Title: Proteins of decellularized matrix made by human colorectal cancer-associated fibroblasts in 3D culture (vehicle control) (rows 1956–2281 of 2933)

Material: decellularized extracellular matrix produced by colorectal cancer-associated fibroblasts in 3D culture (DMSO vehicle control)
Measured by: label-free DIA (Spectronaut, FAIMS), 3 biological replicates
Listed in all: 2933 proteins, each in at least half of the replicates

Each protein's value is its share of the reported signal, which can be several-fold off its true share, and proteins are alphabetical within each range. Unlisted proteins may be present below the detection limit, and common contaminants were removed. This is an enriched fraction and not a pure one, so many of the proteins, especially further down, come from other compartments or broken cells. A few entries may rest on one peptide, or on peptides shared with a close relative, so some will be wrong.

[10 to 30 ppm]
Gene	Protein	Known location
AARS2	Alanine--tRNA ligase, mitochondrial	mitochondrion
ABCF3	ATP-binding cassette sub-family F member 3	
ACO2	Aconitate hydratase, mitochondrial	mitochondrion
ACSL1	Long-chain-fatty-acid--CoA ligase 1	mitochondrion and peroxisome
ACTL6A	Actin-like protein 6A	nucleus
ADM	Pro-adrenomedullin	secreted
AFG2A	ATPase family gene 2 protein homolog A	cytoplasm and mitochondrion
AGO3/AGO4/AGO1	Protein argonaute-3	cytoplasm and p-body
AGR2	Anterior gradient protein 2 homolog	secreted and endoplasmic reticulum
AHCTF1	Protein ELYS	cytoplasm and nucleus
AIFM1	Apoptosis-inducing factor 1, mitochondrial	mitochondrion and cytoplasm
AIMP2	Aminoacyl tRNA synthase complex-interacting multifunctional protein 2	cytoplasm and cytosol
AK1	Adenylate kinase isoenzyme 1	cytoplasm
AKR1A1	Aldo-keto reductase family 1 member A1	cytoplasm and cytosol
AKR1C2	Aldo-keto reductase family 1 member C2	cytoplasm and cytosol
ALDH16A1	Aldehyde dehydrogenase family 16 member A1	
ALDH4A1	Delta-1-pyrroline-5-carboxylate dehydrogenase, mitochondrial	mitochondrion
ANAPC1	Anaphase-promoting complex subunit 1	
ANTXR2	Anthrax toxin receptor 2	cell membrane and endoplasmic reticulum
ANXA4	Annexin A4	zymogen granule membrane
ARAF	Serine/threonine-protein kinase A-Raf	
ARFGEF1	Brefeldin A-inhibited guanine nucleotide-exchange protein 1	cytoplasm and perinuclear region
ARHGAP22	Rho GTPase-activating protein 22	cytoplasm and nucleus
ARHGEF17	Rho guanine nucleotide exchange factor 17	
ARL6IP1	ADP-ribosylation factor-like protein 6-interacting protein 1	endomembrane system and endoplasmic reticulum
ARRB1	Beta-arrestin-1	cytoplasm and nucleus
ATP5PB	ATP synthase peripheral stalk subunit b, mitochondrial	mitochondrion
ATP9A	Probable phospholipid-transporting ATPase IIA	early endosome membrane and recycling endosome membrane
B4GALT1	Beta-1,4-galactosyltransferase 1	Golgi and cell membrane
BIRC6	Dual E2 ubiquitin-conjugating enzyme/E3 ubiquitin-protein ligase BIRC6	Golgi and endosome
BRD1	Bromodomain-containing protein 1	nucleus and chromosome
BST1	ADP-ribosyl cyclase/cyclic ADP-ribose hydrolase 2	cell membrane
C11orf98	Uncharacterized protein C11orf98	
C18orf21	UPF0711 protein C18orf21	
C1S	Complement C1s subcomponent	secreted and cell surface
C4B	Complement C4-B	secreted and synapse
CANX	Calnexin	endoplasmic reticulum and mitochondrion
CARS1	Cysteine--tRNA ligase, cytoplasmic	cytoplasm
CAT	Catalase	peroxisome
CBR4	3-oxoacyl-[acyl-carrier-protein] reductase	mitochondrion
CCDC9B	Coiled-coil domain-containing protein 9B	
CD9	CD9 antigen	cell membrane and membrane
CDC40	Pre-mRNA-processing factor 17	nucleus
CDCP1	CUB domain-containing protein 1	cell membrane and secreted
CDK9	Cyclin-dependent kinase 9	nucleus and cytoplasm
CFL1	Cofilin-1	nucleus and cytoplasm
CHAMP1	Chromosome alignment-maintaining phosphoprotein 1	nucleus and chromosome
CHCHD1	Small ribosomal subunit protein mS37	mitochondrion and nucleus
CHD2	Chromodomain-helicase-DNA-binding protein 2	nucleus
CHMP1B	Charged multivesicular body protein 1b	cytoplasm and cytosol
COASY	Bifunctional coenzyme A synthase	cytoplasm and mitochondrion
COL22A1	Collagen alpha-1(XXII) chain	secreted and extracellular space
CPEB4	Cytoplasmic polyadenylation element-binding protein 4	cytoplasm and cell projection
CPNE1	Copine-1	nucleus and cytoplasm
CPSF1	Cleavage and polyadenylation specificity factor subunit 1	nucleus and nucleoplasm
CPT2	Carnitine O-palmitoyltransferase 2, mitochondrial	mitochondrion
CTNND2	Catenin delta-2	nucleus and cell junction
DBT	Lipoamide acyltransferase component of branched-chain alpha-keto acid dehydrogenase complex, mitochondrial	mitochondrion
DCAF7	DDB1- and CUL4-associated factor 7	cytoplasm and nucleus
DCAF8	DDB1- and CUL4-associated factor 8	nucleus and cytoplasm
DCTN4	Dynactin subunit 4	cytoplasm and cytoskeleton
DDX20	Probable ATP-dependent RNA helicase DDX20	cytoplasm and nucleus
DDX31	ATP-dependent DNA helicase DDX31	nucleus and nucleolus
DDX39B	Spliceosome RNA helicase DDX39B	nucleus and cytoplasm
DEFA1/DEFA3	Neutrophil defensin 1	secreted
DENND2A	DENN domain-containing protein 2A	cytoplasm and cytoskeleton
DENND2B	DENN domain-containing protein 2B	cytoplasm and cell cortex
DENND3	DENN domain-containing protein 3	cytoplasm
DHX33	ATP-dependent RNA helicase DHX33	nucleus and nucleolus
DHX36	ATP-dependent DNA/RNA helicase DHX36	nucleus and cytoplasm
DHX38	Pre-mRNA-splicing factor ATP-dependent RNA helicase PRP16	nucleus
DIPK2A	Divergent protein kinase domain 2A	cytoplasmic vesicle and copi-coated vesicle
DNAJC10	DnaJ homolog subfamily C member 10	endoplasmic reticulum
DNAJC25	DnaJ homolog subfamily C member 25	membrane
DNAJC30	DnaJ homolog subfamily C member 30, mitochondrial	mitochondrion
DNMBP	Dynamin-binding protein	cytoplasm and Golgi
DPP3	Dipeptidyl peptidase 3	cytoplasm and cytosol
DTYMK	Thymidylate kinase	
DYNC1I2	Cytoplasmic dynein 1 intermediate chain 2	cytoplasm and cytoskeleton
ECI2	Enoyl-CoA delta isomerase 2	mitochondrion and peroxisome
EEFSEC	Selenocysteine-specific elongation factor	cytoplasm and nucleus
EFCC1	EF-hand and coiled-coil domain-containing protein 1	
EFR3A	Protein EFR3 homolog A	cell membrane and cytoplasm
EGFL7	Epidermal growth factor-like protein 7	secreted and extracellular space
ELMO2	Engulfment and cell motility protein 2	cytoplasm and cytosol
ELOVL1	Very long chain fatty acid elongase 1	endoplasmic reticulum
EMC4	ER membrane protein complex subunit 4	endoplasmic reticulum
EP300	Histone acetyltransferase p300	cytoplasm and nucleus
ERBIN	Erbin	cell junction and hemidesmosome
EXOC2	Exocyst complex component 2	midbody and midbody ring
FBXL18	F-box/LRR-repeat protein 18	
FBXL6	F-box/LRR-repeat protein 6	
FBXO7	F-box only protein 7	cytoplasm and nucleus
FHOD1	FH1/FH2 domain-containing protein 1	cytoplasm and cytoskeleton
FKBP9	Peptidyl-prolyl cis-trans isomerase FKBP9	endoplasmic reticulum
FOXRED1	FAD-dependent oxidoreductase domain-containing protein 1	mitochondrion
FRMD8	FERM domain-containing protein 8	cytoplasm and cytosol
FRYL	Protein furry homolog-like	
GARS1	Glycine--tRNA ligase	cytoplasm and cell projection
GEMIN4	Gem-associated protein 4	cytoplasm and nucleus
GIGYF1	GRB10-interacting GYF protein 1	
GIMAP2	GTPase IMAP family member 2	lipid droplet
GIPC1	PDZ domain-containing protein GIPC1	cytoplasm and membrane
GLCE	D-glucuronyl C5-epimerase	Golgi
GLT8D1	Glycosyltransferase 8 domain-containing protein 1	membrane
GOLGB1	Golgin subfamily B member 1	Golgi
GOT1	Aspartate aminotransferase, cytoplasmic	cytoplasm
GPI	Glucose-6-phosphate isomerase	cytoplasm and secreted
GSR	Glutathione reductase, mitochondrial	mitochondrion and cytoplasm
GSTM2	Glutathione S-transferase Mu 2	cytoplasm
GSTM3	Glutathione S-transferase Mu 3	cytoplasm
GTF3C1	General transcription factor 3C polypeptide 1	nucleus
HDAC6	Protein deacetylase HDAC6	cytoplasm and cytoskeleton
HERC2	E3 ubiquitin-protein ligase HERC2	cytoplasm and cytoskeleton
HLA-E	HLA class I histocompatibility antigen, alpha chain E	cell membrane and Golgi
ILKAP	Integrin-linked kinase-associated serine/threonine phosphatase 2C	cytoplasm
INPPL1	Phosphatidylinositol 3,4,5-trisphosphate 5-phosphatase 2	cytoplasm and cytosol
INTS6	Integrator complex subunit 6	nucleus and chromosome
IPO4	Importin-4	cytoplasm and nucleus
IPO7	Importin-7	cytoplasm and nucleus
IPO9	Importin-9	cytoplasm and nucleus
IQGAP3	Ras GTPase-activating-like protein IQGAP3	
IRAK1	Interleukin-1 receptor-associated kinase 1	cytoplasm and nucleus
ITGA1	Integrin alpha-1	membrane
JAGN1	Protein jagunal homolog 1	endoplasmic reticulum
KCTD12	BTB/POZ domain-containing protein KCTD12	presynaptic cell membrane and postsynaptic cell membrane
KIAA1217	Sickle tail protein homolog	cytoplasm and cytoskeleton
KIF13B	Kinesin-like protein KIF13B	cytoplasm and cytoskeleton
KIF22	Kinesin-like protein KIF22	nucleus and cytoplasm
KRAS	GTPase KRas	cell membrane and endomembrane system
KTN1	Kinectin	endoplasmic reticulum
L2HGDH	L-2-hydroxyglutarate dehydrogenase, mitochondrial	mitochondrion
LIMCH1	LIM and calponin homology domains-containing protein 1	cytoplasm and cytoskeleton
LMOD1	Leiomodin-1	cytoplasm and myofibril
LYPLA1	Acyl-protein thioesterase 1	cytoplasm and cell membrane
MAD1L1	Mitotic spindle assembly checkpoint protein MAD1	nucleus and chromosome
MAP4K5	Mitogen-activated protein kinase kinase kinase kinase 5	cytoplasm
MAP7D3	MAP7 domain-containing protein 3	cytoplasm and cytoskeleton
MARK3	MAP/microtubule affinity-regulating kinase 3	cell membrane and cell projection
MAST4	Microtubule-associated serine/threonine-protein kinase 4	cytoplasm
MCM2	DNA replication licensing factor MCM2	nucleus and chromosome
MCU	Calcium uniporter protein, mitochondrial	mitochondrion
ME1	NADP-dependent malic enzyme	cytoplasm
MECP2	Methyl-CpG-binding protein 2	nucleus
MED1	Mediator of RNA polymerase II transcription subunit 1	nucleus
MED23	Mediator of RNA polymerase II transcription subunit 23	nucleus
MELTF	Melanotransferrin	cell membrane
MEST	Mesoderm-specific transcript homolog protein	endoplasmic reticulum
MICU1	Calcium uptake protein 1, mitochondrial	mitochondrion
MPRIP	Myosin phosphatase Rho-interacting protein	cytoplasm and cytoskeleton
MRPL39	Large ribosomal subunit protein mL39	mitochondrion
MRPS18B	Small ribosomal subunit protein mS40	mitochondrion
MTAP	S-methyl-5'-thioadenosine phosphorylase	cytoplasm and nucleus
MTARC2	Mitochondrial amidoxime reducing component 2	mitochondrion and peroxisome
MTFMT	Methionyl-tRNA formyltransferase, mitochondrial	mitochondrion
MTFR1L	Mitochondrial fission regulator 1-like	mitochondrion
MTMR1	Phosphatidylinositol-3-phosphate phosphatase MTMR1	cell membrane and cytoplasm
MYG1	MYG1 exonuclease	nucleus and nucleoplasm
NAA16	N-alpha-acetyltransferase 16, NatA auxiliary subunit	
NAA25	N-alpha-acetyltransferase 25, NatB auxiliary subunit	cytoplasm
NAT1	Arylamine N-acetyltransferase 1	cytoplasm
NCOR1	Nuclear receptor corepressor 1	nucleus
NDUFA7	NADH dehydrogenase [ubiquinone] 1 alpha subcomplex subunit 7	mitochondrion
NIT1	Deaminated glutathione amidase	mitochondrion and cytoplasm
NME3	Nucleoside diphosphate kinase 3	mitochondrion and cytoplasm
NME4	Nucleoside diphosphate kinase, mitochondrial	mitochondrion
NSD2	Histone-lysine N-methyltransferase NSD2	nucleus and chromosome
NSUN4	5-cytosine rRNA methyltransferase NSUN4	mitochondrion
NTHL1	Endonuclease III-like protein 1	nucleus and mitochondrion
NUDCD1	NudC domain-containing protein 1	cytoplasm and nucleus
NUP107	Nuclear pore complex protein Nup107	nucleus and nuclear pore complex
NUP188	Nucleoporin NUP188	nucleus and nuclear pore complex
NUP43	Nucleoporin Nup43	chromosome and centromere
NUTF2	Nuclear transport factor 2	cytoplasm and cytosol
ODF2	Outer dense fiber protein 2	cytoplasm and cytoskeleton
OSBPL3	Oxysterol-binding protein-related protein 3	endoplasmic reticulum and cytoplasm
OSGEP	tRNA N6-adenosine threonylcarbamoyltransferase	cytoplasm and nucleus
OXSR1	Serine/threonine-protein kinase OSR1	cytoplasm
P3H1	Prolyl 3-hydroxylase 1	endoplasmic reticulum and secreted
P4HB	Protein disulfide-isomerase	endoplasmic reticulum and melanosome
PAFAH1B2	Platelet-activating factor acetylhydrolase IB subunit alpha2	cytoplasm
PALM2AKAP2	PALM2-AKAP2 fusion protein	apical cell membrane
PAPPA	Pappalysin-1	secreted
PARD3B	Partitioning defective 3 homolog B	endomembrane system and cell junction
PATL1	Protein PAT1 homolog 1	cytoplasm and p-body
PCID2	PCI domain-containing protein 2	cytoplasm and nucleus
PCYOX1	Prenylcysteine oxidase 1	lysosome
PDE12	2',5'-phosphodiesterase 12	mitochondrion
PDLIM3	PDZ and LIM domain protein 3	cytoplasm and myofibril
PDPR	Pyruvate dehydrogenase phosphatase regulatory subunit, mitochondrial	mitochondrion
PEX1	Peroxisomal ATPase PEX1	cytoplasm and cytosol
PGAP1	GPI inositol-deacylase	endoplasmic reticulum
PGK1	Phosphoglycerate kinase 1	cytoplasm and cytosol
PGM1	Phosphoglucomutase-1	cytoplasm
PGRMC2	Membrane-associated progesterone receptor component 2	membrane and nucleus
PIEZO1	Piezo-type mechanosensitive ion channel component 1	endoplasmic reticulum and cell membrane
PIGK	GPI-anchor transamidase	endoplasmic reticulum
PIK3C2A	Phosphatidylinositol 4-phosphate 3-kinase C2 domain-containing subunit alpha	cell membrane and cytoplasmic vesicle
PIP4K2A	Phosphatidylinositol 5-phosphate 4-kinase type-2 alpha	cell membrane and nucleus
PIP4K2C	Phosphatidylinositol 5-phosphate 4-kinase type-2 gamma	endoplasmic reticulum and cytoplasm
PITRM1	Presequence protease, mitochondrial	mitochondrion
PITX1	Pituitary homeobox 1	nucleus
PKP4	Plakophilin-4	cell junction and desmosome
PLD1	Phospholipase D1	cytoplasm and perinuclear region
PLIN3	Perilipin-3	lipid droplet and endosome membrane
POLR2H	DNA-directed RNA polymerases I, II, and III subunit RPABC3	nucleus and nucleolus
POLRMT	DNA-directed RNA polymerase, mitochondrial	mitochondrion
POMGNT1	Protein O-linked-mannose beta-1,2-N-acetylglucosaminyltransferase 1	Golgi
POMT1	Protein O-mannosyl-transferase 1	endoplasmic reticulum
PPHLN1	Periphilin-1	nucleus and cytoplasm
PPP1R10	Serine/threonine-protein phosphatase 1 regulatory subunit 10	nucleus and chromosome
PPP1R12C	Protein phosphatase 1 regulatory subunit 12C	cytoplasm and cytoskeleton
PPP3CA	Protein phosphatase 3 catalytic subunit alpha	cytoplasm and cell membrane
PRKAR2B	cAMP-dependent protein kinase type II-beta regulatory subunit	cytoplasm and cell membrane
PRKD2	Serine/threonine-protein kinase D2	cytoplasm and cell membrane
PRKG1	cGMP-dependent protein kinase 1	cytoplasm
PSMA1	Proteasome subunit alpha type-1	cytoplasm and nucleus
PSMA7	Proteasome subunit alpha type-7	cytoplasm and nucleus
PSMB1	Proteasome subunit beta type-1	cytoplasm and nucleus
PSMD7	26S proteasome non-ATPase regulatory subunit 7	
PTBP3	Polypyrimidine tract-binding protein 3	
PTGES	Prostaglandin E synthase	membrane and cytoplasm
PTGIS	Prostacyclin synthase	endoplasmic reticulum
PTPN2	Tyrosine-protein phosphatase non-receptor type 2	endoplasmic reticulum and nucleus
PTPN23	Tyrosine-protein phosphatase non-receptor type 23	nucleus and cytoplasm
PTPRS	Receptor-type tyrosine-protein phosphatase S	cell membrane and cell projection
PTRH1	Peptidyl-tRNA hydrolase	
PUSL1	tRNA pseudouridine synthase-like 1	
RAB11FIP5	Rab11 family-interacting protein 5	cytoplasm and recycling endosome membrane
RAB3GAP2	Rab3 GTPase-activating protein non-catalytic subunit	cytoplasm and endoplasmic reticulum
RAD23B	UV excision repair protein RAD23 homolog B	nucleus and cytoplasm
RANBP1	Ran-specific GTPase-activating protein	
RANGAP1	Ran GTPase-activating protein 1	cytoplasm and nucleus
RBM28	RNA-binding protein 28	nucleus and nucleolus
RFC3	Replication factor C subunit 3	nucleus
RING1/RNF2	E3 ubiquitin-protein ligase RING1	nucleus
RIPOR1	Rho family-interacting cell polarization regulator 1	cytoplasm and Golgi
ROCK2	Rho-associated protein kinase 2	cytoplasm and cell membrane
RPUSD3	Mitochondrial mRNA pseudouridine synthase RPUSD3	mitochondrion
RSPRY1	RING finger and SPRY domain-containing protein 1	secreted
RTRAF	RNA transcription, translation and transport factor protein	nucleus and cytoplasm
SAP18	Histone deacetylase complex subunit SAP18	nucleus and cytoplasm
SARM1	NAD(+) hydrolase SARM1	cytoplasm and cell projection
SCFD1	Sec1 family domain-containing protein 1	cytoplasm and endoplasmic reticulum
SCO1	Protein SCO1 homolog, mitochondrial	mitochondrion
SCRN1	Secernin-1	cytoplasm
SDR39U1	Epimerase family protein SDR39U1	
SEC16A	Protein transport protein Sec16A	endoplasmic reticulum and Golgi
SEMA3A	Semaphorin-3A	secreted
SEPTIN8	Septin-8	cytoplasm and cytoskeleton
SEPTIN9	Septin-9	cytoplasm and cytoskeleton
SF3B6	Splicing factor 3B subunit 6	nucleus
SGPL1	Sphingosine-1-phosphate lyase 1	endoplasmic reticulum
SH3BGRL3	SH3 domain-binding glutamic acid-rich-like protein 3	cytoplasm and cytosol
SIGMAR1	Sigma non-opioid intracellular receptor 1	nucleus and cytoplasmic vesicle
SIPA1	Signal-induced proliferation-associated protein 1	nucleus and cytoplasm
SLC25A25	Mitochondrial adenyl nucleotide antiporter SLC25A25	mitochondrion
SLC27A1	Long-chain fatty acid transport protein 1	cell membrane and endomembrane system
SLC30A9	Proton-coupled zinc antiporter SLC30A9, mitochondrial	mitochondrion and nucleus
SLK	STE20-like serine/threonine-protein kinase	cytoplasm
SMARCD1	SWI/SNF-related matrix-associated actin-dependent regulator of chromatin subfamily D member 1	nucleus
SMC6	Structural maintenance of chromosomes protein 6	nucleus and chromosome
SMPD4	Sphingomyelin phosphodiesterase 4	endoplasmic reticulum and Golgi
SNRNP40	U5 small nuclear ribonucleoprotein 40 kDa protein	nucleus
SPATS2	Spermatogenesis-associated serine-rich protein 2	cytoplasm
SPOUT1	28S rRNA (uridine-N(3))-methyltransferase	cytoplasm and cytoskeleton
SRP72	Signal recognition particle subunit SRP72	cytoplasm and endoplasmic reticulum
SRPK1	SRSF protein kinase 1	cytoplasm and nucleus
SRSF9	Serine/arginine-rich splicing factor 9	nucleus
STAT3	Signal transducer and activator of transcription 3	cytoplasm and nucleus
STXBP1	Syntaxin-binding protein 1	cytoplasm and cytosol
STXBP3	Syntaxin-binding protein 3	cytoplasm and cytosol
SUCLA2	Succinate--CoA ligase [ADP-forming] subunit beta, mitochondrial	mitochondrion
SUCLG2	Succinate--CoA ligase [GDP-forming] subunit beta, mitochondrial	mitochondrion
SUPV3L1	ATP-dependent RNA helicase SUPV3L1, mitochondrial	nucleus and mitochondrion
SURF1	Surfeit locus protein 1	mitochondrion
SYNE3	Nesprin-3	nucleus and rough endoplasmic reticulum
TAGLN	Transgelin	cytoplasm
TAOK1	Serine/threonine-protein kinase TAO1	cytoplasm
TASOR	Protein TASOR	nucleus and chromosome
TBCD	Tubulin-specific chaperone D	cell junction and tight junction
TCOF1	Treacle protein	nucleus and nucleolus
TECPR1	Tectonin beta-propeller repeat-containing protein 1	cytoplasmic vesicle and autophagosome membrane
THAP11	THAP domain-containing protein 11	nucleus and cytoplasm
THUMPD3	tRNA (guanine(6)-N(2))-methyltransferase THUMP3	cytoplasm
TIMM44	Mitochondrial import inner membrane translocase subunit TIM44	mitochondrion
TM9SF2	Transmembrane 9 superfamily member 2	endosome membrane and Golgi
TMCO1	Calcium load-activated calcium channel	endoplasmic reticulum and Golgi
TMEM214	Transmembrane protein 214	endoplasmic reticulum
TMX2	Thioredoxin-related transmembrane protein 2	endoplasmic reticulum and mitochondrion
TOP3B	DNA topoisomerase 3-beta-1	
TPM2	Tropomyosin beta chain	cytoplasm and cytoskeleton
TRA2A	Transformer-2 protein homolog alpha	nucleus
TRAP1	Heat shock protein 75 kDa, mitochondrial	mitochondrion
TRAPPC12	Trafficking protein particle complex subunit 12	endoplasmic reticulum and nucleus
TREX1	Three-prime repair exonuclease 1	nucleus and cytoplasm
TRIP6	Thyroid receptor-interacting protein 6	cytoplasm and cytoskeleton
TRPM7	Transient receptor potential cation channel subfamily M member 7	cell membrane and cytoplasmic vesicle membrane
TRRAP	Transformation/transcription domain-associated protein	nucleus
TTC13	Tetratricopeptide repeat protein 13	
TTC28	Tetratricopeptide repeat protein 28	cytoplasm and cytoskeleton
TUBGCP2	Gamma-tubulin complex component 2	cytoplasm and cytoskeleton
TUBGCP3	Gamma-tubulin complex component 3	cytoplasm and cytoskeleton
TWF1	Twinfilin-1	cytoplasm and cytoskeleton
TXNDC5	Thioredoxin domain-containing protein 5	endoplasmic reticulum
UACA	Uveal autoantigen with coiled-coil domains and ankyrin repeats	nucleus and cytoplasm
UBA1	Ubiquitin-like modifier-activating enzyme 1	cytoplasm and mitochondrion
UBE2O	(E3-independent) E2 ubiquitin-conjugating enzyme	cytoplasm and nucleus
UNC45A	Protein unc-45 homolog A	cytoplasm and perinuclear region
UQCR10	Cytochrome b-c1 complex subunit 9	mitochondrion
URGCP	Up-regulator of cell proliferation	cytoplasm and nucleus
USP24	Ubiquitin carboxyl-terminal hydrolase 24	
USP9X	Ubiquitin carboxyl-terminal hydrolase 9X	cytoplasm and cytosol
VPS33B	Vacuolar protein sorting-associated protein 33B	late endosome membrane and lysosome
VPS51	Vacuolar protein sorting-associated protein 51 homolog	Golgi and recycling endosome
VWF	von Willebrand factor	secreted and extracellular space
WDR6	tRNA (34-2'-O)-methyltransferase regulator WDR6	cytoplasm
WIPF2	WAS/WASL-interacting protein family member 2	cytoplasm and cytoskeleton
XRCC1	DNA repair protein XRCC1	nucleus and chromosome
YIF1B	Protein YIF1B	endoplasmic reticulum and Golgi
YLPM1	YLP motif-containing protein 1	nucleus
YTHDF2	YTH domain-containing family protein 2	cytoplasm and cytosol
YWHAE	14-3-3 protein epsilon	nucleus and cytoplasm
YWHAG	14-3-3 protein gamma	cytoplasm and cytosol
ZFR	Zinc finger RNA-binding protein	nucleus and cytoplasm
ZNF280C	Zinc finger protein 280C	nucleus